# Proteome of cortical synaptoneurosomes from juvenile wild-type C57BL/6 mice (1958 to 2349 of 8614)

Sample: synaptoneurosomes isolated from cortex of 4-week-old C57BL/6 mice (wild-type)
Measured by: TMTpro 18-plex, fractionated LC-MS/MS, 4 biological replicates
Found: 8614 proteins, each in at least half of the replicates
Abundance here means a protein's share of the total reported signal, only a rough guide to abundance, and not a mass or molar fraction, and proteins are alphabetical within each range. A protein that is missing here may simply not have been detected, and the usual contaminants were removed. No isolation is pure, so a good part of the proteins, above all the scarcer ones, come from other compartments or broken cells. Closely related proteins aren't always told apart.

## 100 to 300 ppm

| Symbol | Protein name |
| --- | --- |
| 4931406C07Rik | Ester hydrolase C11orf54 homolog |
| Abca5 | Cholesterol transporter ABCA5 |
| Abcb7 | Iron-sulfur clusters transporter ABCB7, mitochondrial |
| Abcc8 | ATP-binding cassette sub-family C member 8 |
| Abcd2 | ATP-binding cassette sub-family D member 2 |
| Abcf3 | ATP-binding cassette sub-family F member 3 |
| Abhd10 | Palmitoyl-protein thioesterase ABHD10, mitochondrial |
| Abhd12 | Lysophosphatidylserine lipase ABHD12 |
| Abi2 | Abl interactor 2 |
| Abl2 | Tyrosine-protein kinase ABL2 |
| Acads | Short-chain specific acyl-CoA dehydrogenase, mitochondrial |
| Acsl5 | Long-chain-fatty-acid--CoA ligase 5 |
| Adcy8 | Adenylate cyclase type 8 |
| Adgrl2 | Adhesion G protein-coupled receptor L2 |
| Ado | 2-aminoethanethiol dioxygenase |
| Agfg1 | Arf-GAP domain and FG repeat-containing protein 1 |
| Ago2 | Protein argonaute-2 |
| Agpat4 | 1-acyl-sn-glycerol-3-phosphate acyltransferase delta |
| Aimp1 | Aminoacyl tRNA synthase complex-interacting multifunctional protein 1 |
| Akap7 | A-kinase anchor protein 7 isoform gamma |
| Akr7a2 | Aflatoxin B1 aldehyde reductase member 2 |
| Akt1 | RAC-alpha serine/threonine-protein kinase |
| Aldh3a2 | Aldehyde dehydrogenase family 3 member A2 |
| Aldh9a1 | 4-trimethylaminobutyraldehyde dehydrogenase |
| Anapc1 | Anaphase-promoting complex subunit 1 |
| Ankib1 | Ankyrin repeat and IBR domain-containing protein 1 |
| Anln | Anillin |
| Anp32a | Acidic leucine-rich nuclear phosphoprotein 32 family member A |
| Anpep | Aminopeptidase N |
| Anxa11 | Annexin A11 |
| Ap3s1 | AP-3 complex subunit sigma-1 |
| Apbb1 | Amyloid beta precursor protein binding family B member 1 |
| Apeh | Acylamino-acid-releasing enzyme |
| Apoo | MICOS complex subunit Mic26 |
| Arcn1 | Coatomer subunit delta |
| Arhgef9 | Rho guanine nucleotide exchange factor 9 |
| Armc1 | Armadillo repeat-containing protein 1 |
| Arpc4 | Actin-related protein 2/3 complex subunit 4 |
| Arpc5l | Actin-related protein 2/3 complex subunit 5-like protein |
| Astn2 | Astrotactin-2 |
| Atg16l1 | Autophagy-related protein 16-1 |
| Atg9a | Autophagy-related protein 9A |
| Bclaf1 | Bcl-2-associated transcription factor 1 |
| Bpnt1 | 3'(2'),5'-bisphosphate nucleotidase 1 |
| Brinp1 | BMP/retinoic acid-inducible neural-specific protein 1 |
| Bzw1 | eIF5-mimic protein 2 |
| Cacng8 | Voltage-dependent calcium channel gamma-8 subunit |
| Camkk1 | Calcium/calmodulin-dependent protein kinase kinase 1 |
| Capn1 | Calpain-1 catalytic subunit |
| Caprin1 | Caprin-1 |
| Cavin1 | Caveolae-associated protein 1 |
| Cbr3 | Carbonyl reductase [NADPH] 3 |
| Ccar2 | Cell cycle and apoptosis regulator protein 2 |
| Ccdc136 | Coiled-coil domain-containing protein 136 |
| Ccdc177 | Coiled-coil domain-containing protein 177 |
| Ccdc22 | Coiled-coil domain-containing protein 22 |
| Cd200 | OX-2 membrane glycoprotein |
| Cd81 | CD81 antigen |
| Cdc42 | Cell division control protein 42 homolog |
| Cdk17 | Cyclin-dependent kinase 17 |
| Celf1 | CUGBP Elav-like family member 1 |
| Cetn2 | Centrin-2 |
| Chchd3 | MICOS complex subunit Mic19 |
| Chp1 | Calcineurin B homologous protein 1 |
| Cldn11 | Claudin-11 |
| Clpb | Mitochondrial disaggregase |
| Cluh | Clustered mitochondria protein homolog |
| Cnnm2 | Metal transporter CNNM2 |
| Cnnm3 | Metal transporter CNNM3 |
| Cnr1 | Cannabinoid receptor 1 |
| Cntn3 | Contactin-3 |
| Cntn6 | Contactin-6 |
| Coasy | Bifunctional coenzyme A synthase |
| Cobl | Protein cordon-bleu |
| Copb2 | Coatomer subunit beta' |
| Cops6 | COP9 signalosome complex subunit 6 |
| Cops7a | COP9 signalosome complex subunit 7a |
| Cpeb3 | Cytoplasmic polyadenylation element-binding protein 3 |
| Cpne1 | Copine-1 |
| Cpox | Oxygen-dependent coproporphyrinogen-III oxidase, mitochondrial |
| Crat | Carnitine O-acetyltransferase |
| Crot | Peroxisomal carnitine O-octanoyltransferase |
| Cryz | Quinone oxidoreductase |
| Csnk1a1 | Casein kinase I isoform alpha |
| Csrp1 | Cysteine and glycine-rich protein 1 |
| Cul4a | Cullin-4A |
| Cyp2d22 | Cytochrome P450 |
| Cyp51a1 | Lanosterol 14-alpha demethylase |
| Dapk1 | Death-associated protein kinase 1 |
| Dcaf7 | DDB1- and CUL4-associated factor 7 |
| Ddah2 | Putative hydrolase DDAH2 |
| Ddx21 | Nucleolar RNA helicase 2 |
| Ddx46 | Probable ATP-dependent RNA helicase DDX46 |
| Dgke | Diacylglycerol kinase epsilon |
| Dgki | Diacylglycerol kinase iota |
| Diaph2 | Protein diaphanous homolog 2 |
| Dnaja4 | DnaJ homolog subfamily A member 4 |
| Dnajb1 | DnaJ homolog subfamily B member 1 |
| Dnajb4 | DnaJ homolog subfamily B member 4 |
| Dnpep | Aspartyl aminopeptidase |
| Dzank1 | Double zinc ribbon and ankyrin repeat-containing protein 1 |
| Echdc1 | Ethylmalonyl-CoA decarboxylase |
| Eci2 | Enoyl-CoA delta isomerase 2 |
| Ehd4 | EH domain-containing protein 4 |
| Eif2s2 | Eukaryotic translation initiation factor 2 subunit 2 |
| Eif2s3x | Eukaryotic translation initiation factor 2 subunit 3, X-linked |
| Eif4h | Eukaryotic translation initiation factor 4H |
| Eif5a | Eukaryotic translation initiation factor 5A-1 |
| Elavl3 | ELAV-like protein 3 |
| Elmo1 | Engulfment and cell motility protein 1 |
| Eml2 | Echinoderm microtubule-associated protein-like 2 |
| Endod1 | Endonuclease domain-containing 1 protein |
| Epha7 | Ephrin type-A receptor 7 |
| Epm2aip1 | EPM2A-interacting protein 1 |
| Erp29 | Endoplasmic reticulum resident protein 29 |
| Esd | S-formylglutathione hydrolase |
| Etf1 | Eukaryotic peptide chain release factor subunit 1 |
| Exoc6 | Exocyst complex component 6 |
| Faf2 | FAS-associated factor 2 |
| Fam131b | Protein FAM131B |
| Fam162a | Protein FAM162A |
| Fam171a1 | Family with sequence similarity 171, member A1 |
| Fam171b | Protein FAM171B |
| Far1 | Fatty acyl-CoA reductase 1 |
| Farsb | Phenylalanine--tRNA ligase beta subunit |
| Fbl | rRNA 2'-O-methyltransferase fibrillarin |
| Fgf12 | Fibroblast growth factor 12 |
| Fkbp15 | FK506-binding protein 15 |
| Fn3krp | Ketosamine-3-kinase |
| Fundc2 | FUN14 domain-containing protein 2 |
| Gaa | Lysosomal alpha-glucosidase |
| Gabrb3 | Gamma-aminobutyric acid receptor subunit beta-3 |
| Garnl3 | GTPase-activating Rap/Ran-GAP domain-like protein 3 |
| Gba2 | Non-lysosomal glucosylceramidase |
| Gdap1l1 | Ganglioside-induced differentiation-associated protein 1-like 1 |
| Gde1 | Glycerophosphodiester phosphodiesterase 1 |
| Gdpd1 | Lysophospholipase D GDPD1 |
| Gfpt1 | Glutamine--fructose-6-phosphate aminotransferase [isomerizing] 1 |
| Gga3 | ADP-ribosylation factor-binding protein GGA3 |
| Glo1 | Lactoylglutathione lyase |
| Gltp | Glycolipid transfer protein |
| Gnai1 | Guanine nucleotide-binding protein G(i) subunit alpha-1 |
| Gng13 | Guanine nucleotide-binding protein G(I)/G(S)/G(O) subunit gamma-13 |
| Gng3 | Guanine nucleotide-binding protein G(I)/G(S)/G(O) subunit gamma-3 |
| Gorasp2 | Golgi reassembly-stacking protein 2 |
| Gpx4 | Phospholipid hydroperoxide glutathione peroxidase GPX4 |
| Gramd1b | Protein Aster-B |
| Gtpbp1 | GTP-binding protein 1 |
| Guk1 | Guanylate kinase |
| Hacd3 | Very-long-chain (3R)-3-hydroxyacyl-CoA dehydratase 3 |
| Hagh | Hydroxyacylglutathione hydrolase, mitochondrial |
| Hcfc1 | Host cell factor 1 |
| Hcn2 | Potassium/sodium hyperpolarization-activated cyclic nucleotide-gated channel 2 |
| Hdac11 | Histone deacetylase 11 |
| Hdgf | Hepatoma-derived growth factor |
| Hdhd2 | Haloacid dehalogenase-like hydrolase domain-containing protein 2 |
| Herc2 | E3 ubiquitin-protein ligase HERC2 |
| Herc4 | Probable E3 ubiquitin-protein ligase HERC4 |
| Hexb | Beta-hexosaminidase subunit beta |
| Hint2 | Adenosine 5'-monophosphoramidase HINT2 |
| Hnrnph1 | Heterogeneous nuclear ribonucleoprotein H |
| Hnrnpll | Heterogeneous nuclear ribonucleoprotein L-like |
| Hsd17b12 | Very-long-chain 3-oxoacyl-CoA reductase |
| Ica1 | Islet cell autoantigen 1 |
| Il1rapl1 | Interleukin-1 receptor accessory protein-like 1 |
| Impdh2 | Inosine-5'-monophosphate dehydrogenase 2 |
| Inpp1 | Inositol polyphosphate 1-phosphatase |
| Inpp5j | Phosphatidylinositol 4,5-bisphosphate 5-phosphatase A |
| Insr | Insulin receptor |
| Iqsec3 | IQ motif and SEC7 domain-containing protein 3 |
| Itch | E3 ubiquitin-protein ligase Itchy |
| Jakmip1 | Janus kinase and microtubule-interacting protein 1 |
| Katnal1 | Katanin p60 ATPase-containing subunit A-like 1 |
| Kcnc1 | Voltage-gated potassium channel KCNC1 |
| Kcnip4 | Kv channel-interacting protein 4 |
| Kctd12 | BTB/POZ domain-containing protein KCTD12 |
| Kif21b | Kinesin-like protein KIF21B |
| Kifap3 | Kinesin-associated protein 3 |
| Kpna3 | Importin subunit alpha-4 |
| Kras | GTPase KRas |
| Lama4 | Laminin subunit alpha-4 |
| Lancl1 | Glutathione S-transferase LANCL1 |
| Lars2 | Probable leucine--tRNA ligase, mitochondrial |
| Lcmt1 | Leucine carboxyl methyltransferase 1 |
| Lcp1 | Plastin-2 |
| Lgi2 | Leucine-rich repeat LGI family member 2 |
| Lin7a | Protein lin-7 homolog A |
| Lin7b | Protein lin-7 homolog B |
| Lmtk2 | Serine/threonine-protein kinase LMTK2 |
| Lnpep | Leucyl-cystinyl aminopeptidase |
| Lrrc40 | Leucine-rich repeat-containing protein 40 |
| Lrrc47 | Leucine-rich repeat-containing protein 47 |
| Lrrc57 | Leucine-rich repeat-containing protein 57 |
| Lrrtm2 | Leucine-rich repeat transmembrane neuronal protein 2 |
| Mark4 | MAP/microtubule affinity-regulating kinase 4 |
| Mat2a | S-adenosylmethionine synthase isoform type-2 |
| Mblac2 | Acyl-coenzyme A thioesterase MBLAC2 |
| Mdga2 | MAM domain-containing glycosylphosphatidylinositol anchor protein 2 |
| Mfn1 | Mitofusin-1 |
| Mgst3 | Glutathione S-transferase 3, mitochondrial |
| Mia2 | Melanoma inhibitory activity protein 2 |
| Mib2 | E3 ubiquitin-protein ligase MIB2 |
| Mmab | Corrinoid adenosyltransferase MMAB |
| Mpp1 | 55 kDa erythrocyte membrane protein |
| Mrpl19 | Large ribosomal subunit protein bL19m |
| Mrpl37 | Large ribosomal subunit protein mL37 |
| Mrpl39 | Large ribosomal subunit protein mL39 |
| Mrpl41 | Large ribosomal subunit protein mL41 |
| Mrps30 | Large ribosomal subunit protein mL65 |
| Mtmr7 | Phosphatidylinositol-3-phosphate phosphatase MTMR7 |
| Mtmr9 | Myotubularin-related protein 9 |
| Mtx3 | Metaxin |
| Myadm | Myeloid-associated differentiation marker |
| Mybbp1a | Myb-binding protein 1A |
| Myl6 | Myosin light polypeptide 6 |
| Nadk2 | NAD kinase 2, mitochondrial |
| Nampt | Nicotinamide phosphoribosyltransferase |
| Ncoa7 | Nuclear receptor coactivator 7 |
| Ndufaf2 | NADH dehydrogenase [ubiquinone] 1 alpha subcomplex assembly factor 2 |
| Ndufb2 | NADH dehydrogenase [ubiquinone] 1 beta subcomplex subunit 2, mitochondrial |
| Ndufs5 | NADH dehydrogenase [ubiquinone] iron-sulfur protein 5 |
| Ndufs6 | NADH dehydrogenase [ubiquinone] iron-sulfur protein 6, mitochondrial |
| Nebl | LIM zinc-binding domain-containing Nebulette |
| Necab2 | N-terminal EF-hand calcium-binding protein 2 |
| Nit1 | Deaminated glutathione amidase |
| Nlrx1 | NLR family member X1 |
| Nmral1 | NmrA-like family domain-containing protein 1 |
| Nploc4 | Nuclear protein localization protein 4 homolog |
| Nt5c3a | Cytosolic 5'-nucleotidase 3A |
| Oscp1 | Protein OSCP1 |
| Pals1 | Protein PALS1 |
| Pam | Peptidyl-glycine alpha-amidating monooxygenase |
| Pank4 | 4'-phosphopantetheine phosphatase |
| Pcdhgc5 | Protocadherin gamma-C5 |
| Pdap1 | 28 kDa heat- and acid-stable phosphoprotein |
| Pde1a | Dual specificity calcium/calmodulin-dependent 3',5'-cyclic nucleotide phosphodiesterase 1A |
| Pde4d | 3',5'-cyclic-AMP phosphodiesterase 4D |
| Pds5b | Sister chromatid cohesion protein PDS5 homolog B |
| Peak1 | Inactive tyrosine-protein kinase PEAK1 |
| Pepd | Xaa-Pro dipeptidase |
| Pex1 | Peroxisomal ATPase PEX1 |
| Pfas | Phosphoribosylformylglycinamidine synthase |
| Pfdn1 | Prefoldin subunit 1 |
| Pfkfb2 | 6-phosphofructo-2-kinase/fructose-2,6-bisphosphatase 2 |
| Pgbd5 | PiggyBac transposable element-derived protein 5 |
| Pgm3 | Phosphoacetylglucosamine mutase |
| Phldb1 | Pleckstrin homology-like domain family B member 1 |
| Phpt1 | 14 kDa phosphohistidine phosphatase |
| Phyhip | Phytanoyl-CoA hydroxylase-interacting protein |
| Pitpnb | Phosphatidylinositol transfer protein beta isoform |
| Plpp3 | Phospholipid phosphatase 3 |
| Pnpla8 | Calcium-independent phospholipase A2-gamma |
| Polr2b | DNA-directed RNA polymerase II subunit RPB2 |
| Ppif | Peptidyl-prolyl cis-trans isomerase F, mitochondrial |
| Ppp1cc | Serine/threonine-protein phosphatase PP1-gamma catalytic subunit |
| Ppp1r12b | Protein phosphatase 1 regulatory subunit 12B |
| Prkaa2 | 5'-AMP-activated protein kinase catalytic subunit alpha-2 |
| Prkcsh | Glucosidase 2 subunit beta |
| Prmt1 | Protein arginine N-methyltransferase 1 |
| Prps2 | Ribose-phosphate pyrophosphokinase 2 |
| Prr36 | Proline rich 36 |
| Prune1 | Exopolyphosphatase PRUNE1 |
| Psap | Prosaposin |
| Psd2 | PH and SEC7 domain-containing protein 2 |
| Ptpa | Serine/threonine-protein phosphatase 2A activator |
| Ptpn9 | Tyrosine-protein phosphatase non-receptor type 9 |
| Ptprj | Receptor-type tyrosine-protein phosphatase eta |
| Ptprn | Receptor-type tyrosine-protein phosphatase-like N |
| Ptprt | Receptor-type tyrosine-protein phosphatase T |
| Pvalb | Parvalbumin alpha |
| Qrsl1 | Glutamyl-tRNA(Gln) amidotransferase subunit A, mitochondrial |
| Rab5b | Ras-related protein Rab-5B |
| Rab9b | Ras-related protein Rab-9B |
| Ralgapb | Ral GTPase-activating protein subunit beta |
| Raly | RNA-binding protein Raly |
| Rap2b | Ras-related protein Rap-2b |
| Rars2 | Probable arginine--tRNA ligase, mitochondrial |
| Reps1 | RalBP1-associated Eps domain-containing protein 1 |
| Rgs12 | Regulator of G-protein signaling 12 |
| Rgs6 | Regulator of G-protein signaling 6 |
| Rhog | Rho-related GTP-binding protein RhoG |
| Rhot1 | Mitochondrial Rho GTPase 1 |
| Rictor | Rapamycin-insensitive companion of mTOR |
| Rpl27 | Large ribosomal subunit protein eL27 |
| Rpl8 | Large ribosomal subunit protein uL2 |
| Rps15a | Small ribosomal subunit protein uS8 |
| Rps2 | Small ribosomal subunit protein uS5 |
| Rtn4ip1 | NAD(P)H oxidoreductase RTN4IP1, mitochondrial |
| Sardh | Sarcosine dehydrogenase, mitochondrial |
| Scamp3 | Secretory carrier-associated membrane protein |
| Scn2b | Sodium channel regulatory subunit beta-2 |
| Sec24c | SEC24 homolog C, COPII coat complex component |
| Sec63 | Translocation protein SEC63 homolog |
| Selenbp1/Selenbp2 | Methanethiol oxidase |
| Sema4a | Semaphorin-4A |
| Sema4d | Semaphorin-4D |
| Serpinb1a | Leukocyte elastase inhibitor A |
| Serpinh1 | Serpin H1 |
| Shisa6 | Protein shisa-6 |
| Slc20a2 | Sodium-dependent phosphate transporter 2 |
| Slc25a1 | Tricarboxylate transport protein, mitochondrial |
| Slc25a18 | Mitochondrial glutamate carrier 2 |
| Slc25a20 | Mitochondrial carnitine/acylcarnitine carrier protein |
| Slc25a27 | Mitochondrial uncoupling protein 4 |
| Slc25a46 | Mitochondrial outer membrane protein SLC25A46 |
| Slc25a51 | Mitochondrial nicotinamide adenine dinucleotide transporter SLC25A51 |
| Slc30a3 | Probable proton-coupled zinc antiporter SLC30A3 |
| Slc30a9 | Proton-coupled zinc antiporter SLC30A9, mitochondrial |
| Slc4a7 | Anion exchange protein |
| Slc7a14 | Solute carrier family 7 member 14 |
| Slc9a1 | Sodium/hydrogen exchanger 1 |
| Smarca4 | SWI/SNF-related matrix-associated actin-dependent regulator of chromatin subfamily A member 4 |
| Smcr8 | Guanine nucleotide exchange protein SMCR8 |
| Smg1 | Serine/threonine-protein kinase SMG1 |
| Sms | Spermine synthase |
| Smu1 | WD40 repeat-containing protein SMU1 |
| Snrk | SNF-related serine/threonine-protein kinase |
| Snta1 | Alpha-1-syntrophin |
| Snw1 | SNW domain-containing protein 1 |
| Snx12 | Sorting nexin-12 |
| Snx30 | Sorting nexin-30 |
| Sod1 | Superoxide dismutase [Cu-Zn] |
| Sorcs3 | VPS10 domain-containing receptor SorCS3 |
| Specc1l | Cytospin-A |
| Spire1 | Protein spire homolog 1 |
| Sri | Sorcin |
| Srp72 | Signal recognition particle subunit SRP72 |
| Srsf5 | Serine/arginine-rich splicing factor 5 |
| Srsf7 | Serine/arginine-rich splicing factor 7 |
| Ssrp1 | FACT complex subunit SSRP1 |
| Stim1 | Stromal interaction molecule 1 |
| Stk32c | Serine/threonine-protein kinase 32C |
| Stk39 | STE20/SPS1-related proline-alanine-rich protein kinase |
| Suox | Sulfite oxidase, mitochondrial |
| Supt16h | FACT complex subunit SPT16 |
| Syt17 | Synaptotagmin-17 |
| Syt2 | Synaptotagmin-2 |
| Tacc1 | Transforming acidic coiled-coil-containing protein 1 |
| Taldo1 | Transaldolase |
| Tardbp | TAR DNA-binding protein 43 |
| Tax1bp1 | Tax1-binding protein 1 homolog |
| Tbc1d9b | TBC1 domain family member 9B |
| Tbcb | Tubulin-folding cofactor B |
| Tbce | Tubulin-specific chaperone E |
| Tcf20 | Transcription factor 20 |
| Thnsl1 | Threonine synthase-like 1 |
| Timm50 | Mitochondrial import inner membrane translocase subunit TIM50 |
| Tmem132a | Transmembrane protein 132A |
| Tmem30a | Cell cycle control protein 50A |
| Tnpo2 | Transportin-2 |
| Tom1 | Target of Myb1 membrane trafficking protein |
| Tpd52 | Tumor protein D52 |
| Tpd52l2 | Tumor protein D54 |
| Tpm1 | Tropomyosin 1, alpha |
| Tpm4 | Tropomyosin alpha-4 chain |
| Tprg1l | Tumor protein p63-regulated gene 1-like protein |
| Traf3 | TNF receptor-associated factor |
| Trim32 | E3 ubiquitin-protein ligase TRIM32 |
| Trim46 | Tripartite motif-containing protein 46 |
| Trnt1 | CCA tRNA nucleotidyltransferase 1, mitochondrial |
| Trpm3 | Transient receptor potential cation channel subfamily M member 3 |
| Trrap | Transformation/transcription domain-associated protein |
| Tsfm | Elongation factor Ts, mitochondrial |
| Ttc1 | Tetratricopeptide repeat protein 1 |
| Tuba1b | Tubulin alpha-1B chain |
| Tubb4a | Tubulin beta-4A chain |
| Twf2 | Twinfilin-2 |
| Ube2k | Ubiquitin-conjugating enzyme E2 K |
| Ube4a | Ubiquitin conjugation factor E4 A |
| Ubr1 | E3 ubiquitin-protein ligase UBR1 |
| Ubr3 | E3 ubiquitin-protein ligase UBR3 |
| Ubtf | Nucleolar transcription factor 1 |
| Uchl5 | Ubiquitin carboxyl-terminal hydrolase isozyme L5 |
| Ufl1 | E3 UFM1-protein ligase 1 |
| Uqcrh | Cytochrome b-c1 complex subunit 6, mitochondrial |
| Usp31 | Ubiquitin carboxyl-terminal hydrolase |
| Usp32 | Ubiquitin carboxyl-terminal hydrolase 32 |
| Vars2 | Valine--tRNA ligase, mitochondrial |
| Vbp1 | Prefoldin subunit 3 |
| Vps26a | Vacuolar protein sorting-associated protein 26A |
| Vps28 | Vacuolar protein sorting-associated protein 28 homolog |
| Vps41 | Vacuolar protein sorting-associated protein 41 homolog |
| Vwa5a | von Willebrand factor A domain-containing protein 5A |
| Washc2 | WASH complex subunit 2 |
| Washc4 | WASH complex subunit 4 |
| Wasl | Actin nucleation-promoting factor WASL |
| Wdr91 | WD repeat-containing protein 91 |
| Ykt6 | Synaptobrevin homolog YKT6 |
| Yme1l1 | ATP-dependent zinc metalloprotease YME1L1 |
| Zc2hc1a | Zinc finger C2HC domain-containing protein 1A |
| Zdhhc5 | Palmitoyltransferase ZDHHC5 |
| Znf512 | Zinc finger protein 512 |